Title: Carboxypeptidase (CTSA), Equus caballus

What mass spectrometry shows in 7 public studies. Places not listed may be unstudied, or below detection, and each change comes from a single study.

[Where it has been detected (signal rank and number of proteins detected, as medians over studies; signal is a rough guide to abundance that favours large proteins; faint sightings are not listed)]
seminal plasma: rank 140 of 550 (1 study)
yolk sac fluid: rank 190 of 660 (1 study)
myofibroblasts: rank 770 of 3200 (1 study)
articular cartilage: rank 1700 of 3000 (1 study)
left ventricle: rank 2200 of 3600 (2 studies, 1400 to 2900)
left atrium: rank 2300 of 3800 (2 studies, 1500 to 3100)
right atrium: rank 2300 of 3900 (2 studies, 1500 to 3200)
superficial digital flexor tendon: rank 2700 of 4600 (1 study)
deep digital flexor tendon: rank 2700 of 3900 (1 study)
right ventricle: rank 3000 of 4600 (1 study)